Title: Fecal metabolites (positive ion mode) of tumor-bearing female C57BL/6J mice fed a low-fiber purified diet during anti-PD-1 therapy

Feces came from female C57BL/6J mice fed a refined diet with little cellulose and no inulin. The mice carried subcutaneous B16-OVA melanomas and were given the checkpoint antibody anti-PD-1. Samples were collected the morning after the sixth dose and analysed by untargeted HILIC LC-MS in positive ion mode.

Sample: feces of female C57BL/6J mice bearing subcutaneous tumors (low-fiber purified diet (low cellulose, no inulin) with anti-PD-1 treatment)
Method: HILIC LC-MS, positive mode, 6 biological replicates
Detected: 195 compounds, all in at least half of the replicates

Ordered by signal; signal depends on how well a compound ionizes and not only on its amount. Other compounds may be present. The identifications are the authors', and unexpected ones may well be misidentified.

{"Molecule": "Sphingosine", "Found in": "6/6"}
{"Molecule": "gamma-Butyrobetaine", "Found in": "6/6"}
{"Molecule": "Sphinganine", "Found in": "6/6"}
{"Molecule": "Sphingosine 20:1;O2", "Found in": "6/6"}
{"Molecule": "Oleoyl ethyl amide", "Found in": "6/6"}
{"Molecule": "3-Ketosphingosine", "Found in": "6/6"}
{"Molecule": "Methylimidazoleacetic acid", "Found in": "6/6"}
{"Molecule": "N-Acetyllysine", "Found in": "6/6"}
{"Molecule": "Citrulline", "Found in": "6/6"}
{"Molecule": "Adenosine", "Found in": "6/6"}
{"Molecule": "Pro-Ile", "Found in": "6/6"}
{"Molecule": "N-Acetylhistamine", "Found in": "6/6"}
{"Molecule": "Pro-Leu", "Found in": "6/6"}
{"Molecule": "2-Aminooctanoic acid", "Found in": "6/6"}
{"Molecule": "Carnitine", "Found in": "6/6"}
{"Molecule": "Ser-Leu", "Found in": "6/6"}
{"Molecule": "N-Acetylarginine", "Found in": "6/6"}
{"Molecule": "Pro-Val", "Found in": "6/6"}
{"Molecule": "CAR 18:1", "Found in": "6/6"}
{"Molecule": "Oleoylethanolamide", "Found in": "6/6"}
{"Molecule": "1-Methylguanine", "Found in": "6/6"}
{"Molecule": "Glycerophosphocholine", "Found in": "6/6"}
{"Molecule": "Hypoxanthine", "Found in": "6/6"}
{"Molecule": "NAD+", "Found in": "6/6"}
{"Molecule": "DG 34:4", "Found in": "6/6"}
{"Molecule": "Leu-Ala", "Found in": "6/6"}
{"Molecule": "7-Dehydrocholesterol", "Found in": "6/6"}
{"Molecule": "Leucyl-Valine", "Found in": "6/6"}
{"Molecule": "Proline betaine", "Found in": "6/6"}
{"Molecule": "Amyrone", "Found in": "6/6"}
{"Molecule": "CAR DC4:0", "Found in": "6/6"}
{"Molecule": "Palmitoyl serinol", "Found in": "6/6"}
{"Molecule": "CAR 16:0", "Found in": "6/6"}
{"Molecule": "LPC 16:0", "Found in": "6/6"}
{"Molecule": "Dimethylarginine", "Found in": "6/6"}
{"Molecule": "PE 20:4_19:0", "Found in": "6/6"}
{"Molecule": "LPC 18:0", "Found in": "6/6"}
{"Molecule": "Formiminoglutamic acid", "Found in": "6/6"}
{"Molecule": "Glutarylcarnitine", "Found in": "6/6"}
{"Molecule": "LPC 18:1", "Found in": "6/6"}
{"Molecule": "Coscinalactone", "Found in": "6/6"}
{"Molecule": "PC 28:0", "Found in": "6/6"}
{"Molecule": "N-Acetylvaline", "Found in": "6/6"}
{"Molecule": "CAR 18:2", "Found in": "6/6"}
{"Molecule": "Leu-Thr", "Found in": "6/6"}
{"Molecule": "Creatinine", "Found in": "6/6"}
{"Molecule": "N-Acetylornithine", "Found in": "6/6"}
{"Molecule": "Val-Val", "Found in": "6/6"}
{"Molecule": "CAR 18:0", "Found in": "6/6"}
{"Molecule": "Pipecolic acid", "Found in": "6/6"}
{"Molecule": "Methionine sulfoxide", "Found in": "6/6"}
{"Molecule": "Trimethyllysine", "Found in": "6/6"}
{"Molecule": "7-Ketocholesterol", "Found in": "6/6"}
{"Molecule": "Thymine", "Found in": "6/6"}
{"Molecule": "alpha-Linolenoyl ethanolamide", "Found in": "6/6"}
{"Molecule": "DG 34:3", "Found in": "6/6"}
{"Molecule": "Nicotinamide", "Found in": "6/6"}
{"Molecule": "Dulcin", "Found in": "6/6"}
{"Molecule": "N-Acetylhistidine", "Found in": "6/6"}
{"Molecule": "LPC O-16:1", "Found in": "6/6"}
{"Molecule": "PC 18:2_16:0", "Found in": "6/6"}
{"Molecule": "PC 20:4_18:0", "Found in": "6/6"}
{"Molecule": "Homocitrulline", "Found in": "6/6"}
{"Molecule": "CAR 17:0", "Found in": "5/6"}
{"Molecule": "4-Guanidinobutanoic acid", "Found in": "6/6"}
{"Molecule": "Retinoic acid", "Found in": "6/6"}
{"Molecule": "N-Ethylserine", "Found in": "6/6"}
{"Molecule": "Indole-3-acetamide", "Found in": "6/6"}
{"Molecule": "LPE O-16:1", "Found in": "6/6"}
{"Molecule": "PE 20:4_16:0", "Found in": "6/6"}
{"Molecule": "Cytosine", "Found in": "6/6"}
{"Molecule": "Androstenedione", "Found in": "6/6"}
{"Molecule": "Lactose", "Found in": "6/6"}
{"Molecule": "4-Hydroxyisoleucine", "Found in": "6/6"}
{"Molecule": "trans-Dehydroandrosterone", "Found in": "6/6"}
{"Molecule": "Pyroglutamine", "Found in": "6/6"}
{"Molecule": "PC 18:1/18:2", "Found in": "6/6"}
{"Molecule": "15-deoxy-delta-12,14-PGJ2", "Found in": "6/6"}
{"Molecule": "PE 16:0/18:2", "Found in": "6/6"}
{"Molecule": "LPC 20:3", "Found in": "6/6"}
{"Molecule": "PC 18:0/18:2", "Found in": "5/6"}
{"Molecule": "PE P-16:0/20:4", "Found in": "6/6"}
{"Molecule": "LPE 20:0", "Found in": "6/6"}
{"Molecule": "15beta-Hydroxydesogestrel", "Found in": "6/6"}
{"Molecule": "CAR 18:0;O", "Found in": "6/6"}
{"Molecule": "CAR 3:0", "Found in": "6/6"}
{"Molecule": "Dimethylglycine", "Found in": "6/6"}
{"Molecule": "Cer 18:1;O2/16:0", "Found in": "6/6"}
{"Molecule": "CAR 18:3", "Found in": "6/6"}
{"Molecule": "CAR 3:0;DC", "Found in": "6/6"}
{"Molecule": "PE P-18:1/20:4", "Found in": "6/6"}
{"Molecule": "PC 16:0/22:6", "Found in": "6/6"}
{"Molecule": "N1-Methyl-4-pyridone-3-carboxamide", "Found in": "6/6"}
{"Molecule": "CAR 11:0;Me2", "Found in": "6/6"}
{"Molecule": "Leucyl-Leucine", "Found in": "6/6"}
{"Molecule": "Riboflavin", "Found in": "6/6"}
{"Molecule": "CAR 16:1", "Found in": "6/6"}
{"Molecule": "Retinal", "Found in": "6/6"}
{"Molecule": "PE 16:0_18:1", "Found in": "6/6"}
{"Molecule": "CAR 12:0", "Found in": "6/6"}
{"Molecule": "Cer 18:1;O2/18:0", "Found in": "6/6"}
{"Molecule": "Glycylproline", "Found in": "6/6"}
{"Molecule": "DG 36:5", "Found in": "6/6"}
{"Molecule": "Anserine", "Found in": "6/6"}
{"Molecule": "PE P-18:0/20:4", "Found in": "6/6"}
{"Molecule": "PC 30:1", "Found in": "6/6"}
{"Molecule": "Homomethionine", "Found in": "6/6"}
{"Molecule": "Arginyl-Alanine", "Found in": "6/6"}
{"Molecule": "LPC O-18:2", "Found in": "6/6"}
{"Molecule": "PE 20:4_18:0", "Found in": "6/6"}
{"Molecule": "Xanthurenic acid", "Found in": "6/6"}
{"Molecule": "DG 36:4", "Found in": "6/6"}
{"Molecule": "CAR 18:1;OH", "Found in": "6/6"}
{"Molecule": "5-Methylcytosine", "Found in": "6/6"}
{"Molecule": "PC 18:2_15:0", "Found in": "6/6"}
{"Molecule": "Militarinone A", "Found in": "6/6"}
{"Molecule": "LPC 22:0", "Found in": "6/6"}
{"Molecule": "17-phenyl trinor PGE2", "Found in": "6/6"}
{"Molecule": "CAR 16:2", "Found in": "6/6"}
{"Molecule": "CAR 16:0;OH", "Found in": "6/6"}
{"Molecule": "LPC O-18:1", "Found in": "6/6"}
{"Molecule": "LPC 24:0", "Found in": "6/6"}
{"Molecule": "Canrenone", "Found in": "6/6"}
{"Molecule": "LPC 20:0", "Found in": "6/6"}
{"Molecule": "Histidine", "Found in": "6/6"}
{"Molecule": "Trimethylhistidine", "Found in": "6/6"}
{"Molecule": "PG 16:0_18:0", "Found in": "6/6"}
{"Molecule": "CAR 14:2;OH", "Found in": "6/6"}
{"Molecule": "LPC 14:0", "Found in": "6/6"}
{"Molecule": "PE P-16:0/22:6", "Found in": "6/6"}
{"Molecule": "5-(Benzyloxy)-2-sulfanylphenol", "Found in": "6/6"}
{"Molecule": "N-Palmitoyltyrosine", "Found in": "6/6"}
{"Molecule": "Saccharopine", "Found in": "6/6"}
{"Molecule": "Taurocyamine", "Found in": "6/6"}
{"Molecule": "Diaminopimelic acid", "Found in": "6/6"}
{"Molecule": "CAR 14:0;O", "Found in": "6/6"}
{"Molecule": "PC 16:0/16:1", "Found in": "6/6"}
{"Molecule": "Pro-Thr", "Found in": "6/6"}
{"Molecule": "LPC O-18:0", "Found in": "6/6"}
{"Molecule": "CAR 14:2", "Found in": "6/6"}
{"Molecule": "Ornithine", "Found in": "6/6"}
{"Molecule": "CAR DC6:0", "Found in": "6/6"}
{"Molecule": "Kynurenine", "Found in": "6/6"}
{"Molecule": "LPC 22:1", "Found in": "6/6"}
{"Molecule": "CAR 13:0", "Found in": "6/6"}
{"Molecule": "PE P-19:1/18:0", "Found in": "6/6"}
{"Molecule": "Glutaminyl-Glutamic acid", "Found in": "6/6"}
{"Molecule": "Cer 18:0;O2/16:0", "Found in": "6/6"}
{"Molecule": "SM 18:1;O2/16:0", "Found in": "6/6"}
{"Molecule": "Pargyline", "Found in": "6/6"}
{"Molecule": "Metronidazole", "Found in": "6/6"}
{"Molecule": "Aspartylphenylalanine", "Found in": "6/6"}
{"Molecule": "CAR 16:1;O", "Found in": "6/6"}
{"Molecule": "CAR 20:0", "Found in": "6/6"}
{"Molecule": "Val-Tyr", "Found in": "6/6"}
{"Molecule": "5-Methylcytidine", "Found in": "6/6"}
{"Molecule": "Phenylalanine", "Found in": "6/6"}
{"Molecule": "Arborinine", "Found in": "6/6"}
{"Molecule": "Glutamyl-Alanine", "Found in": "6/6"}
{"Molecule": "PG 34:1", "Found in": "5/6"}
{"Molecule": "CAR 12:1", "Found in": "6/6"}
{"Molecule": "Homostachydrine", "Found in": "6/6"}
{"Molecule": "Glycyl-tyrosine", "Found in": "6/6"}
{"Molecule": "3-Methoxytyramine", "Found in": "6/6"}
{"Molecule": "Hippuric acid", "Found in": "6/6"}
{"Molecule": "LPC 20:2", "Found in": "6/6"}
{"Molecule": "LPE 18:2", "Found in": "6/6"}
{"Molecule": "N5-(4-Methoxybenzyl)glutamine", "Found in": "6/6"}
{"Molecule": "PE P-18:1/22:6", "Found in": "4/6"}
{"Molecule": "LPE 22:1", "Found in": "6/6"}
{"Molecule": "PC 16:0/14:0", "Found in": "6/6"}
{"Molecule": "3-Acetylacetanilide", "Found in": "6/6"}
{"Molecule": "1-Methyladenosine", "Found in": "6/6"}
{"Molecule": "LPC 20:1", "Found in": "5/6"}
{"Molecule": "LPC 20:4", "Found in": "6/6"}
{"Molecule": "CAR 5:1", "Found in": "6/6"}
{"Molecule": "CAR 10:0", "Found in": "6/6"}
{"Molecule": "Pivaloylacetonitrile", "Found in": "6/6"}
{"Molecule": "LPE 22:6", "Found in": "6/6"}
{"Molecule": "LPE 24:0", "Found in": "6/6"}
{"Molecule": "8-Amino-7-oxononanoic acid", "Found in": "6/6"}
{"Molecule": "CDP-choline", "Found in": "6/6"}
{"Molecule": "PE 17:1_18:2", "Found in": "5/6"}
{"Molecule": "DG 38:5", "Found in": "6/6"}
{"Molecule": "Phosphorylcholine", "Found in": "6/6"}
{"Molecule": "Gln-Ala", "Found in": "6/6"}
{"Molecule": "Formylglutathione", "Found in": "6/6"}
{"Molecule": "CAR 3:1", "Found in": "6/6"}
{"Molecule": "PE 16:0/22:6", "Found in": "3/6"}
{"Molecule": "PE P-35:0", "Found in": "6/6"}
{"Molecule": "PC 16:0_15:0", "Found in": "6/6"}
{"Molecule": "SM 18:1;O2/14:0", "Found in": "4/6"}
{"Molecule": "CMP", "Found in": "6/6"}
{"Molecule": "ADP-ribose", "Found in": "6/6"}
{"Molecule": "LPC 22:6", "Found in": "4/6"}

Oleamide and sphingoid bases lead the list, among them sphingosine, sphinganine and 3-ketosphingosine. Oleamide is also a common leachate from plasticware. Many of the lower annotations are tentative library matches.